# Uncharacterized protein (DYNC1H1) in Gallus gallus

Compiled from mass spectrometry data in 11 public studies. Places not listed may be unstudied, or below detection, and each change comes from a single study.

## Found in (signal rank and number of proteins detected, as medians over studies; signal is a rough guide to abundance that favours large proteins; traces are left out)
bursa of Fabricius (Gallus gallus with Reticuloendotheliosis virus)	rank 7 of 5600 (1 study)
embryonic fibroblasts	rank 28 of 2300 (1 study)
DT40 cells	rank 50 of 5100 (2 studies, 49 to 51)
brain	rank 410 of 6300 (1 study)
skeletal muscle	rank 190 of 1000 (1 study)
chondrogenic micromass culture	rank 490 of 5900 (1 study)
breast muscle	rank 300 of 1300 (1 study)
midbrain	rank 660 of 5800 (1 study)
liver	rank 620 of 3300 (2 studies, 430 to 820)

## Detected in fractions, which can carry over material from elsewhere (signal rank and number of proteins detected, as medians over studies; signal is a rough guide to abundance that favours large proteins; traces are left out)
pectoralis major muscle, sarcoplasmic reticulum	rank 94 of 1700 (1 study)
DT40 cells, chromatin	rank 600 of 4200 (1 study)

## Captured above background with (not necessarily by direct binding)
anti-GFP pull-down of PCM1-GFP vs IgG control pull-down, in pull-downs of centriolar satellites from sucrose gradient fractions of chicken DT40 cells expressing PCM1-GFP: 5800-fold (n=5)
anti-GFP pull-down of PCM1-GFP vs IgG control pull-down, in STIL knockout cells, in pull-downs of centriolar satellites from sucrose gradient fractions of chicken STIL knockout DT40 cells expressing PCM1-GFP: 560-fold (n=4)
anti-GFP pull-down of PCM1-GFP vs IgG control pull-down, in CEP152 knockout cells, in pull-downs of centriolar satellites from sucrose gradient fractions of chicken CEP152 knockout DT40 cells expressing PCM1-GFP: 140-fold (n=3)